== Caenorhabditis elegans mei-1 – Meiotic spindle formation protein mei-1 ==

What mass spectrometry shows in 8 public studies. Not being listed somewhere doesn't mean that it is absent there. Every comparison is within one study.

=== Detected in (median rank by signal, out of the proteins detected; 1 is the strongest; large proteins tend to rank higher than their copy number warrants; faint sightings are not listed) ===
* whole animal | rank 2600 of 6000 (1 study)
* young adult | rank 2600 of 5400 (1 study)
* whole organism | rank 3000 of 5200 (2 studies, 2800 to 3100)
* whole body | rank 3200 of 5200 (3 studies, 2400 to 4200)

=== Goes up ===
* insoluble protein aggregates from Caenorhabditis elegans | day 6 vs day 0, wild type | 1.9x (n=3)
* 1-day-old adult Caenorhabditis elegans wild-type worms | cisplatin (300 ug/ml, 6 h) vs untreated | 1.4x (n=4)

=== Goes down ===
* whole adult Caenorhabditis elegans worms fed E. coli HT115 | tif-1A RNAi vs control RNAi at adult day 12 | 2x (n=5)